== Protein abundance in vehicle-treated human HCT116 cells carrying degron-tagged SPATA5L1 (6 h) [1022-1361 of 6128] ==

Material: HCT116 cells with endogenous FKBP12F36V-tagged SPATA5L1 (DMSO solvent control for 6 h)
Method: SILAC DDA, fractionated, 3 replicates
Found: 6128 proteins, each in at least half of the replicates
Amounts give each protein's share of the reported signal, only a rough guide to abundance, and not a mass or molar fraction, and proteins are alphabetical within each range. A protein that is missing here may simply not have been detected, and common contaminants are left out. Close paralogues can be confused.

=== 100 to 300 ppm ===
A0A6Q8PHK0
AARSD1 – Alanyl-tRNA editing protein Aarsd1 [Q9BTE6]
ABHD11 – sn-1-specific diacylglycerol lipase ABHD11 [Q8NFV4]
ACAA1 – 3-ketoacyl-CoA thiolase, peroxisomal [P09110]
ACADSB – Short/branched chain specific acyl-CoA dehydrogenase, mitochondrial [P45954]
ACO2 – Aconitate hydratase, mitochondrial [Q99798]
ACSF3 – Malonate--CoA ligase ACSF3, mitochondrial [Q4G176]
ACTR1A – Alpha-centractin [P61163]
ADK – Adenosine kinase [P55263]
ADSL – Adenylosuccinate lyase [P30566]
ADSS2 – Adenylosuccinate synthetase isozyme 2 [P30520]
AHSA1 – Activator of 90 kDa heat shock protein ATPase homolog 1 [O95433]
AK3 – GTP:AMP phosphotransferase AK3, mitochondrial [Q9UIJ7]
AK4 – Adenylate kinase 4, mitochondrial [P27144]
AKR7A2 – Aflatoxin B1 aldehyde reductase member 2 [O43488]
ALCAM – CD166 antigen [Q13740]
AP1G1 – AP-1 complex subunit gamma-1 [O43747]
AP2B1 – AP-2 complex subunit beta [P63010]
AP3B1 – AP-3 complex subunit beta-1 [O00203]
ARF4 – ADP-ribosylation factor 4 [P18085]
ARHGAP1 – Rho GTPase-activating protein 1 [Q07960]
ARHGEF1 – Rho guanine nucleotide exchange factor 1 [Q92888]
ARL3 – ADP-ribosylation factor-like protein 3 [P36405]
ATAD3B – ATPase family AAA domain-containing protein 3B [Q5T9A4]
ATL3 – Atlastin-3 [Q6DD88]
ATP2B1 – Plasma membrane calcium-transporting ATPase 1 [P20020]
ATP5F1D – ATP synthase F(1) complex subunit delta, mitochondrial [P30049]
ATP6V1B2 – V-type proton ATPase subunit B, brain isoform [P21281]
ATP6V1C1 – V-type proton ATPase subunit C 1 [P21283]
ATP6V1E1 – V-type proton ATPase subunit E 1 [P36543]
BAG2 – BAG family molecular chaperone regulator 2 [O95816]
BAG3 – BAG family molecular chaperone regulator 3 [O95817]
BAIAP2 – BAR/IMD domain-containing adapter protein 2 [Q9UQB8]
BCCIP – BRCA2 and CDKN1A-interacting protein [Q9P287]
BMS1 – Ribosome biogenesis protein BMS1 homolog [Q14692]
BOLA2 – BolA-like protein 2 [Q9H3K6]
BPNT1 – 3'(2'),5'-bisphosphate nucleotidase 1 [O95861]
BRD2 – Bromodomain-containing protein 2 [P25440]
BRIX1 – Ribosome biogenesis protein BRX1 homolog [Q8TDN6]
BYSL – Bystin [Q13895]
BZW2 – eIF5-mimic protein 1 [Q9Y6E2]
CAB39 – Calcium-binding protein 39 [Q9Y376]
CAPN1 – Calpain-1 catalytic subunit [P07384]
CAPZA1 – F-actin-capping protein subunit alpha-1 [P52907]
CARM1 – Histone-arginine methyltransferase CARM1 [Q86X55]
CBX5 – Chromobox protein homolog 5 [P45973]
CCDC86 – Coiled-coil domain-containing protein 86 [Q9H6F5]
CCDC9B – Coiled-coil domain-containing protein 9B [Q6ZUT6]
CDH1 – Cadherin-1 [P12830]
CDK1 – Cyclin-dependent kinase 1 [P06493]
CDK12 – Cyclin-dependent kinase 12 [Q9NYV4]
CHERP – Calcium homeostasis endoplasmic reticulum protein [Q8IWX8]
CIAPIN1 – Anamorsin [Q6FI81]
CISD2 – CDGSH iron-sulfur domain-containing protein 2 [Q8N5K1]
CLPP – ATP-dependent Clp protease proteolytic subunit, mitochondrial [Q16740]
CLTB – Clathrin light chain B [P09497]
CMPK1 – UMP-CMP kinase [P30085]
CNN3 – Calponin-3 [Q15417]
CNOT1 – CCR4-NOT transcription complex subunit 1 [A5YKK6]
CNP – 2',3'-cyclic-nucleotide 3'-phosphodiesterase [P09543]
CNPY2 – Protein canopy homolog 2 [Q9Y2B0]
COA7 – Cytochrome c oxidase assembly factor 7 [Q96BR5]
COPB2 – Coatomer subunit beta' [P35606]
COPS2 – COP9 signalosome complex subunit 2 [P61201]
CORO1B – Coronin-1B [Q9BR76]
COX6C – Cytochrome c oxidase subunit 6C [P09669]
CPNE1 – Copine-1 [Q99829]
CPT1A – Carnitine O-palmitoyltransferase 1, liver isoform [P50416]
CRIP1 – Cysteine-rich protein 1 [P50238]
CRK – Adapter molecule crk [P46108]
CSDE1 – Cold shock domain-containing protein E1 [O75534]
CSRP1 – Cysteine and glycine-rich protein 1 [P21291]
CSTF2 – Cleavage stimulation factor subunit 2 [P33240]
CTPS1 – CTP synthase 1 [P17812]
CUL4B – Cullin-4B [Q13620]
CYB5B – Cytochrome b5 type B [O43169]
CYFIP1 – Cytoplasmic FMR1-interacting protein 1 [Q7L576]
DAZAP1 – DAZ-associated protein 1 [Q96EP5]
DDX39A – ATP-dependent RNA helicase DDX39A [O00148]
DDX6 – Probable ATP-dependent RNA helicase DDX6 [P26196]
DIABLO – Diablo IAP-binding mitochondrial protein [Q9NR28]
DNAAF5 – Dynein axonemal assembly factor 5 [Q86Y56]
DNAJA3 – DnaJ homolog subfamily A member 3, mitochondrial [Q96EY1]
DNAJC7 – DnaJ homolog subfamily C member 7 [Q99615]
DNAJC8 – DnaJ homolog subfamily C member 8 [O75937]
DNAJC9 – DnaJ homolog subfamily C member 9 [Q8WXX5]
DNTTIP2 – Deoxynucleotidyltransferase terminal-interacting protein 2 [Q5QJE6]
ECH1 – Delta(3,5)-Delta(2,4)-dienoyl-CoA isomerase, mitochondrial [Q13011]
ECHS1 – Enoyl-CoA hydratase, mitochondrial [P30084]
EFR3A – Protein EFR3 homolog A [Q14156]
EGFR – Epidermal growth factor receptor [P00533]
EIF1 – Eukaryotic translation initiation factor 1 [P41567]
EIF2AK2 – Interferon-induced, double-stranded RNA-activated protein kinase [P19525]
EIF3K – Eukaryotic translation initiation factor 3 subunit K [Q9UBQ5]
EIF4E – Eukaryotic translation initiation factor 4E [P06730]
ELP1 – Elongator complex protein 1 [O95163]
EMG1 – Ribosomal RNA small subunit methyltransferase NEP1 [Q92979]
EML4 – Echinoderm microtubule-associated protein-like 4 [Q9HC35]
EPHX1 – Epoxide hydrolase 1 [P07099]
ERO1A – ERO1-like protein alpha [Q96HE7]
ERP44 – Endoplasmic reticulum resident protein 44 [Q9BS26]
ESYT2 – Extended synaptotagmin-2 [A0FGR8]
ETF1 – Eukaryotic peptide chain release factor subunit 1 [P62495]
ETHE1 – Persulfide dioxygenase ETHE1, mitochondrial [O95571]
FAM120A – Constitutive coactivator of PPAR-gamma-like protein 1 [Q9NZB2]
FAM50A – Protein FAM50A [Q14320]
FAM98B – Protein FAM98B [Q52LJ0]
FBLL1 – RNA 2'-O-methyltransferase FBLL1 [A6NHQ2]
FBXO2 – F-box only protein 2 [Q9UK22]
FDPS – Farnesyl pyrophosphate synthase [P14324]
FKBP3 – Peptidyl-prolyl cis-trans isomerase FKBP3 [Q00688]
GAA – Lysosomal alpha-glucosidase [P10253]
GALK1 – Galactokinase [P51570]
GAPVD1 – GTPase-activating protein and VPS9 domain-containing protein 1 [Q14C86]
GAR1 – H/ACA ribonucleoprotein complex subunit 1 [Q9NY12]
GBF1 – Golgi-specific brefeldin A-resistance guanine nucleotide exchange factor 1 [Q92538]
GDI1 – Rab GDP dissociation inhibitor alpha [P31150]
GFM1 – Elongation factor G, mitochondrial [Q96RP9]
GIPC1 – PDZ domain-containing protein GIPC1 [O14908]
GLRX3 – Glutaredoxin-3 [O76003]
GMFB – Glia maturation factor beta [P60983]
GNG12 – Guanine nucleotide-binding protein G(I)/G(S)/G(O) subunit gamma-12 [Q9UBI6]
GNL1 – Guanine nucleotide-binding protein-like 1 [P36915]
GORASP2 – Golgi reassembly-stacking protein 2 [Q9H8Y8]
GPD2 – Glycerol-3-phosphate dehydrogenase, mitochondrial [P43304]
GRWD1 – Glutamate-rich WD repeat-containing protein 1 [Q9BQ67]
GSTK1 – Glutathione S-transferase kappa 1 [Q9Y2Q3]
GTF2F1 – General transcription factor IIF subunit 1 [P35269]
H1-4/H1-3 – Histone H1.4 [P10412]
H2AC21 – Histone H2A type 2-B [Q8IUE6]
HDGFL2 – Hepatoma-derived growth factor-related protein 2 [Q7Z4V5]
HEXB – Beta-hexosaminidase subunit beta [P07686]
HIBCH – 3-hydroxyisobutyryl-CoA hydrolase, mitochondrial [Q6NVY1]
HIP1R – Huntingtin-interacting protein 1-related protein [O75146]
HLA-A – HLA class I histocompatibility antigen, A alpha chain [P04439]
HMBS – Porphobilinogen deaminase [P08397]
HMOX2 – Heme oxygenase 2 [P30519]
HNRNPDL – Heterogeneous nuclear ribonucleoprotein D-like [O14979]
HSD17B12 – Very-long-chain 3-oxoacyl-CoA reductase [Q53GQ0]
HSDL2 – Hydroxysteroid dehydrogenase-like protein 2 [Q6YN16]
IK – Protein Red [Q13123]
IPO9 – Importin-9 [Q96P70]
IST1 – IST1 homolog [P53990]
ITGA2 – Integrin alpha-2 [P17301]
ITGA6 – Integrin alpha-6 [P23229]
ITPA – Inosine triphosphate pyrophosphatase [Q9BY32]
JPT2 – Jupiter microtubule associated homolog 2 [Q9H910]
KLC1 – Kinesin light chain 1 [Q07866]
KPNA3 – Importin subunit alpha-4 [O00505]
KPNA6 – Importin subunit alpha-7 [O60684]
KRI1 – Protein KRI1 homolog [Q8N9T8]
LACTB2 – Endoribonuclease LACTB2 [Q53H82]
LARP1 – La-related protein 1 [Q6PKG0]
LMAN1 – Protein ERGIC-53 [P49257]
LRPAP1 – Alpha-2-macroglobulin receptor-associated protein [P30533]
LRRFIP1 – Leucine-rich repeat flightless-interacting protein 1 [Q32MZ4]
LSM1 – U6 snRNA-associated Sm-like protein LSm1 [O15116]
LSM3 – U6 snRNA-associated Sm-like protein LSm3 [P62310]
LSM8 – U6 snRNA-associated Sm-like protein LSm8 [O95777]
LYPLA2 – Acyl-protein thioesterase 2 [O95372]
MAGOHB – Protein mago nashi homolog 2 [Q96A72]
MAVS – Mitochondrial antiviral-signaling protein [Q7Z434]
MCAT – Malonyl-CoA-acyl carrier protein transacylase, mitochondrial [Q8IVS2]
MCMBP – Mini-chromosome maintenance complex-binding protein [Q9BTE3]
MDN1 – Midasin [Q9NU22]
ME1 – NADP-dependent malic enzyme [P48163]
ME2 – NAD-dependent malic enzyme, mitochondrial [P23368]
MISP – Mitotic interactor and substrate of PLK1 [Q8IVT2]
MMS19 – MMS19 nucleotide excision repair protein homolog [Q96T76]
MPHOSPH10 – U3 small nucleolar ribonucleoprotein protein MPP10 [O00566]
MPST – 3-mercaptopyruvate sulfurtransferase [P25325]
MRPL1 – Large ribosomal subunit protein uL1m [Q9BYD6]
MRPL44 – Large ribosomal subunit protein mL44 [Q9H9J2]
MRPS23 – Small ribosomal subunit protein mS23 [Q9Y3D9]
MRPS31 – Small ribosomal subunit protein mS31 [Q92665]
MRPS35 – Small ribosomal subunit protein mS35 [P82673]
MRPS7 – Small ribosomal subunit protein uS7m [Q9Y2R9]
MRPS9 – Small ribosomal subunit protein uS9m [P82933]
MRRF – Ribosome-recycling factor, mitochondrial [Q96E11]
MSH2 – DNA mismatch repair protein Msh2 [P43246]
MSH6 – DNA mismatch repair protein Msh6 [P52701]
MTA2 – Metastasis-associated protein MTA2 [O94776]
MVD – Diphosphomevalonate decarboxylase [P53602]
MYO18A – Unconventional myosin-XVIIIa [Q92614]
NANS – N-acetylneuraminate-9-phosphate synthase [Q9NR45]
NCBP1 – Nuclear cap-binding protein subunit 1 [Q09161]
NCLN – BOS complex subunit NCLN [Q969V3]
NDUFA10 – NADH dehydrogenase [ubiquinone] 1 alpha subcomplex subunit 10, mitochondrial [O95299]
NDUFA12 – NADH dehydrogenase [ubiquinone] 1 alpha subcomplex subunit 12 [Q9UI09]
NDUFA5 – NADH dehydrogenase [ubiquinone] 1 alpha subcomplex subunit 5 [Q16718]
NDUFA9 – NADH dehydrogenase [ubiquinone] 1 alpha subcomplex subunit 9, mitochondrial [Q16795]
NDUFB4 – NADH dehydrogenase [ubiquinone] 1 beta subcomplex subunit 4 [O95168]
NIBAN2 – Protein Niban 2 [Q96TA1]
NIPSNAP1 – Protein NipSnap homolog 1 [Q9BPW8]
NLN – Neurolysin, mitochondrial [Q9BYT8]
NOB1 – RNA-binding protein NOB1 [Q9ULX3]
NOC2L – Nucleolar complex protein 2 homolog [Q9Y3T9]
NOL10 – Nucleolar protein 10 [Q9BSC4]
NOL6 – Nucleolar protein 6 [Q9H6R4]
NOP16 – Nucleolar protein 16 [Q9Y3C1]
NSUN5 – 28S rRNA (cytosine-C(5))-methyltransferase [Q96P11]
NUCB1 – Nucleobindin-1 [Q02818]
NUDT4B – Diphosphoinositol polyphosphate phosphohydrolase NUDT4B [A0A024RBG1]
NUP205 – Nuclear pore complex protein Nup205 [Q92621]
NUP54 – Nucleoporin p54 [Q7Z3B4]
NUP85 – Nuclear pore complex protein Nup85 [Q9BW27]
NXN – Nucleoredoxin [Q6DKJ4]
OGA – Protein O-GlcNAcase [O60502]
OGDH – 2-oxoglutarate dehydrogenase complex component E1 [Q02218]
OPA1 – Dynamin-like GTPase OPA1, mitochondrial [O60313]
OSBP – Oxysterol-binding protein 1 [P22059]
PAFAH1B2 – Platelet-activating factor acetylhydrolase IB subunit alpha2 [P68402]
PAPSS1 – Bifunctional 3'-phosphoadenosine 5'-phosphosulfate synthase 1 [O43252]
PARN – Poly(A)-specific ribonuclease PARN [O95453]
PDAP1 – 28 kDa heat- and acid-stable phosphoprotein [Q13442]
PDLIM1 – PDZ and LIM domain protein 1 [O00151]
PDLIM7 – PDZ and LIM domain protein 7 [Q9NR12]
PELP1 – Proline-, glutamic acid- and leucine-rich protein 1 [Q8IZL8]
PGLS – 6-phosphogluconolactonase [O95336]
PGM3 – Phosphoacetylglucosamine mutase [O95394]
PLPBP – Pyridoxal phosphate homeostasis protein [O94903]
POLR2A – DNA-directed RNA polymerase II subunit RPB1 [P24928]
POLR2B – DNA-directed RNA polymerase II subunit RPB2 [P30876]
POP1 – Ribonucleases P/MRP protein subunit POP1 [Q99575]
PPA2 – Inorganic pyrophosphatase 2, mitochondrial [Q9H2U2]
PPFIBP1 – Liprin-beta-1 [Q86W92]
PPP1R12A – Protein phosphatase 1 regulatory subunit 12A [O14974]
PPP1R9B – Neurabin-2 [Q96SB3]
PPP5C – Serine/threonine-protein phosphatase 5 [P53041]
PRKAR1A – cAMP-dependent protein kinase type I-alpha regulatory subunit [P10644]
PRPF3 – U4/U6 small nuclear ribonucleoprotein Prp3 [O43395]
PRPF4 – U4/U6 small nuclear ribonucleoprotein Prp4 [O43172]
PRPS2/PRPS1 – Ribose-phosphate pyrophosphokinase 2 [P11908]
PSMB6 – Proteasome subunit beta type-6 [P28072]
PSMD10 – 26S proteasome non-ATPase regulatory subunit 10 [O75832]
PSMD14 – 26S proteasome non-ATPase regulatory subunit 14 [O00487]
PSMD4 – 26S proteasome non-ATPase regulatory subunit 4 [P55036]
PSMD8 – 26S proteasome non-ATPase regulatory subunit 8 [P48556]
PSPH – Phosphoserine phosphatase [P78330]
PTGES2 – Prostaglandin E synthase 2 [Q9H7Z7]
PTMS – Parathymosin [P20962]
PTPN1 – Tyrosine-protein phosphatase non-receptor type 1 [P18031]
PTRH2 – Peptidyl-tRNA hydrolase 2, mitochondrial [Q9Y3E5]
PUM3 – Pumilio homolog 3 [Q15397]
PUS1 – Pseudouridylate synthase 1 homolog [Q9Y606]
PUS7 – Pseudouridylate synthase 7 homolog [Q96PZ0]
RAB14 – Ras-related protein Rab-14 [P61106]
RAB6A – Ras-related protein Rab-6A [P20340]
RAE1 – mRNA export factor RAE1 [P78406]
RANBP3 – Ran-binding protein 3 [Q9H6Z4]
RAP1B/RAP1BL – Ras-related protein Rap-1b [P61224]
RAVER1 – Ribonucleoprotein PTB-binding 1 [Q8IY67]
RBM12B – RNA-binding protein 12B [Q8IXT5]
RBM39 – RNA-binding protein 39 [Q14498]
RNMT – mRNA cap guanine-N(7) methyltransferase [O43148]
RPF2 – Ribosome production factor 2 homolog [Q9H7B2]
RPL22 – Large ribosomal subunit protein eL22 [P35268]
RPL36AL – Ribosomal protein eL42-like [Q969Q0]
RPS26/RPS26P11 – Small ribosomal subunit protein eS26 [P62854]
RPS27L – Ribosomal protein eS27-like [Q71UM5]
SAE1 – SUMO-activating enzyme subunit 1 [Q9UBE0]
SAMHD1 – Deoxynucleoside triphosphate triphosphohydrolase SAMHD1 [Q9Y3Z3]
SAMM50 – Sorting and assembly machinery component 50 homolog [Q9Y512]
SAP18 – Histone deacetylase complex subunit SAP18 [O00422]
SARS2 – Serine--tRNA ligase, mitochondrial [Q9NP81]
SCP2 – Sterol carrier protein 2 [P22307]
SCRIB – Protein scribble homolog [Q14160]
SCRN1 – Secernin-1 [Q12765]
SEC11A – Signal peptidase complex catalytic subunit SEC11A [P67812]
SEC22B – Vesicle-trafficking protein SEC22b [O75396]
SEC23A – Protein transport protein Sec23A [Q15436]
SERPINB6 – Serpin B6 [P35237]
SF3A2 – Splicing factor 3A subunit 2 [Q15428]
SFXN3 – Sideroflexin-3 [Q9BWM7]
SGTA – Small glutamine-rich tetratricopeptide repeat-containing protein alpha [O43765]
SH3BGRL3 – SH3 domain-binding glutamic acid-rich-like protein 3 [Q9H299]
SKP1 – S-phase kinase-associated protein 1 [P63208]
SLC16A1 – Monocarboxylate transporter 1 [P53985]
SLC25A1 – Tricarboxylate transport protein, mitochondrial [P53007]
SLC7A5 – Large neutral amino acids transporter small subunit 1 [Q01650]
SMU1 – WD40 repeat-containing protein SMU1 [Q2TAY7]
SNRNP40 – U5 small nuclear ribonucleoprotein 40 kDa protein [Q96DI7]
SNRPB2 – U2 small nuclear ribonucleoprotein B'' [P08579]
SNRPG/SNRPGP15 – Small nuclear ribonucleoprotein G [P62308]
SNW1 – SNW domain-containing protein 1 [Q13573]
SNX2 – Sorting nexin-2 [O60749]
SNX3 – Sorting nexin-3 [O60493]
SOD1 – Superoxide dismutase [Cu-Zn] [P00441]
SPCS2 – Signal peptidase complex subunit 2 [Q15005]
SRP9 – Signal recognition particle 9 kDa protein [P49458]
SRPRB – Signal recognition particle receptor subunit beta [Q9Y5M8]
STT3A – Dolichyl-diphosphooligosaccharide--protein glycosyltransferase subunit STT3A [P46977]
STXBP2 – Syntaxin-binding protein 2 [Q15833]
SUMO1 – Small ubiquitin-related modifier 1 [P63165]
SUPT5H – Transcription elongation factor SPT5 [O00267]
SUPT6H – Transcription elongation factor SPT6 [Q7KZ85]
SYMPK – Symplekin [Q92797]
TACO1 – Translational activator of cytochrome c oxidase 1 [Q9BSH4]
TBCD – Tubulin-specific chaperone D [Q9BTW9]
TBL2 – Transducin beta-like protein 2 [Q9Y4P3]
TBRG4 – FAST kinase domain-containing protein 4 [Q969Z0]
TFAM – Transcription factor A, mitochondrial [Q00059]
TMA7/TMA7B – Translation machinery-associated protein 7 [Q9Y2S6]
TMEM43 – Transmembrane protein 43 [Q9BTV4]
TOMM22 – Mitochondrial import receptor subunit TOM22 homolog [Q9NS69]
TOR1AIP1 – Torsin-1A-interacting protein 1 [Q5JTV8]
TPD52 – Tumor protein D52 [P55327]
TRIP10 – Cdc42-interacting protein 4 [Q15642]
TSFM – Elongation factor Ts, mitochondrial [P43897]
TSG101 – Tumor susceptibility gene 101 protein [Q99816]
TSNAX – Translin-associated protein X [Q99598]
TST – Thiosulfate sulfurtransferase [Q16762]
TUBA4A – Tubulin alpha-4A chain [P68366]
TWF1 – Twinfilin-1 [Q12792]
TXNDC17 – Thioredoxin domain-containing protein 17 [Q9BRA2]
TXNL1 – Thioredoxin-like protein 1 [O43396]
UBE2L3/UBE2L5 – Ubiquitin-conjugating enzyme E2 L3 [P68036]
UBE2M – NEDD8-conjugating enzyme Ubc12 [P61081]
UHRF1 – E3 ubiquitin-protein ligase UHRF1 [Q96T88]
UQCRB – Cytochrome b-c1 complex subunit 7 [P14927]
UQCRH/UQCRHL – Cytochrome b-c1 complex subunit 6, mitochondrial [P07919]
UQCRQ – Cytochrome b-c1 complex subunit 8 [O14949]
UTP15 – U3 small nucleolar RNA-associated protein 15 homolog [Q8TED0]
UTP4 – U3 small nucleolar RNA-associated protein 4 homolog [Q969X6]
VAMP3 – Vesicle-associated membrane protein 3 [Q15836]
VAPB – Vesicle-associated membrane protein-associated protein B/C [O95292]
VBP1 – Prefoldin subunit 3 [P61758]
VDAC3 – Non-selective voltage-gated ion channel VDAC3 [Q9Y277]
VPS4B – Vacuolar protein sorting-associated protein 4B [O75351]
VRK1 – Serine/threonine-protein kinase VRK1 [Q99986]
VTA1 – Vacuolar protein sorting-associated protein VTA1 homolog [Q9NP79]
WDR12 – Ribosome biogenesis protein WDR12 [Q9GZL7]
WDR43 – WD repeat-containing protein 43 [Q15061]
WDR55 – WD repeat-containing protein 55 [Q9H6Y2]
XPNPEP1 – Xaa-Pro aminopeptidase 1 [Q9NQW7]
YBX3 – Y-box-binding protein 3 [P16989]
YLPM1 – YLP motif-containing protein 1 [P49750]
YTHDF2 – YTH domain-containing family protein 2 [Q9Y5A9]
ZNF207 – BUB3-interacting and GLEBS motif-containing protein ZNF207 [O43670]
ZNF622 – Cytoplasmic 60S subunit biogenesis factor ZNF622 [Q969S3]